# ERO1-like protein alpha (Ero1a) in Rattus norvegicus [Q8R4A1]

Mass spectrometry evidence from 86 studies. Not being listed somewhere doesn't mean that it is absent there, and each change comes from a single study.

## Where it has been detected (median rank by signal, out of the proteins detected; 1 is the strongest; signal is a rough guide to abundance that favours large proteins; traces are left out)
cardiomyocyte-neuron co-culture	rank 280 of 2500 (1 study)
NR8383 macrophages	rank 260 of 1300 (1 study)
NR8383 cells	rank 560 of 3700 (2 studies, 210 to 910)
PC12 cells	rank 620 of 3700 (2 studies, 230 to 1000)
cultured neuronal cells	rank 930 of 6300 (1 study)
bone marrow mesenchymal stromal cells	rank 1000 of 7300 (1 study)
C6 cells	rank 390 of 1100 (2 studies, 110 to 680)
submandibular gland	rank 840 of 4700 (1 study)
INS-1 832/13 cells	rank 800 of 3200 (1 study)
INS-1E cells	rank 1200 of 6300 (2 studies, 650 to 1700)
cardiomyocytes	rank 900 of 3500 (4 studies, 830 to 1200)
neurointermediate lobe of pituitary	rank 1300 of 7400 (2 studies, 1200 to 1400)
R28 cells	rank 1100 of 4200 (1 study)
primitive heart tube	rank 1500 of 7100 (1 study)
prostate	rank 1100 of 3900 (1 study)
INS-1 cells	rank 1300 of 5000 (1 study)
cardiac fibroblasts	rank 1100 of 2800 (1 study)
lateral septum	rank 1300 of 3800 (1 study)
nucleus accumbens	rank 1600 of 5900 (2 studies, 1300 to 1900)
astrocytes	rank 1300 of 3700 (1 study)
frontal cortex	rank 1600 of 5800 (2 studies, 990 to 2200)
left atrium	rank 1600 of 5600 (1 study)
glomerulus	rank 1700 of 6200 (1 study)
right atrium	rank 1700 of 5700 (1 study)
left ventricle	rank 1700 of 5400 (1 study)
liver	rank 1400 of 3500 (10 studies, middle half 1300 to 1900)
heart left ventricle	rank 1500 of 3300 (4 studies, 1400 to 2200)
heart ventricle	rank 1200 of 2100 (1 study)
trigeminal ganglion	rank 1800 of 4800 (1 study)
medial amygdala	rank 1800 of 4500 (1 study)
right ventricle	rank 2000 of 5300 (1 study)
heart primordium	rank 2300 of 7200 (1 study)
cortical neurons	rank 1900 of 4700 (1 study)
cochlea	rank 1300 of 2000 (1 study)
heart	rank 1900 of 4300 (8 studies, middle half 1400 to 2500)
medial prefrontal cortex	rank 1900 of 4500 (1 study)
atrial cardiomyocytes	rank 1900 of 4400 (1 study)
testis	rank 1600 of 3000 (4 studies, 1300 to 1900)
brain	rank 1700 of 3400 (6 studies, 1600 to 2600)
spermatocytes	rank 1900 of 4300 (1 study)
primary hepatocytes	rank 1400 of 2200 (1 study)
oligodendrocyte precursor cells	rank 1800 of 3400 (1 study)
spinal cord	rank 2300 of 5500 (4 studies, 1300 to 3400)
RCS cells	rank 1800 of 3400 (1 study)
lung	rank 2200 of 5100 (3 studies, 1600 to 3200)
hippocampus	rank 2200 of 4600 (8 studies, middle half 2000 to 2400)
spleen	rank 1700 of 2600 (1 study)
kidney tubules	rank 2600 of 5900 (1 study)
spermatids	rank 2200 of 4200 (1 study)
ovary	rank 1700 of 2400 (1 study)
neocortex	rank 2000 of 3300 (1 study)
cerebellar white matter	rank 2500 of 4900 (1 study)
Sertoli cells	rank 2400 of 4400 (1 study)
cerebral cortex	rank 2400 of 3900 (1 study)
cerebellum molecular layer	rank 2900 of 5100 (1 study)
kidney	rank 3000 of 5100 (3 studies, 1800 to 3700)

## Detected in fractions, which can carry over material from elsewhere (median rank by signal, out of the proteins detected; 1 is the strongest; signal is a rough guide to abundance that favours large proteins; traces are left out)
INS-1E cells, membranes	rank 400 of 9300 (1 study)
frontal cortex, synaptosomes	rank 710 of 6700 (1 study)
cardiomyocytes, membranes and myofilaments	rank 400 of 1500 (1 study)
liver, microsomes	rank 1100 of 5400 (1 study)
INS-1E cells, nucleus	rank 1800 of 9300 (1 study)

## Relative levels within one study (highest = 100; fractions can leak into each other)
testis 100, lung 68, kidney 44, skeletal muscle 35
fractions of INS-1E cells: membranes 100, whole 53, nucleus 17, cytoplasm 2

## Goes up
primary oligodendrocyte precursor cells from neonatal rat cortex, differentiated in culture | 6 days of differentiation vs undifferentiated | 2.2-fold (n=2)
rat PC12 cells (total cell lysate) | ATG5 knockout vs wild type | 10-fold (n=3)

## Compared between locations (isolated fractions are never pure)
Rattus norvegicus | C6 glioma cells vs astrocytes | 4.3-fold higher (n=11)
Rattus norvegicus | cardiac fibroblasts vs cardiomyocytes | 1.7-fold lower (n=3)
femoral bone tissue of rats | defect callus with scaffold vs contralateral bone, diabetic rats, 21 days | 1.4-fold lower (n=4)
Rattus norvegicus INS-1E cells | cytoplasm vs total lysate | 23-fold lower (n=3)
Rattus norvegicus INS-1E cells | nucleus vs total lysate | 3.1-fold lower (n=3)
Rattus norvegicus | tubules vs glomeruli, after ex vivo perifusion | 2.3-fold lower (n=3)
Rattus norvegicus | testis vs kidney | 2.4-fold higher (n=4)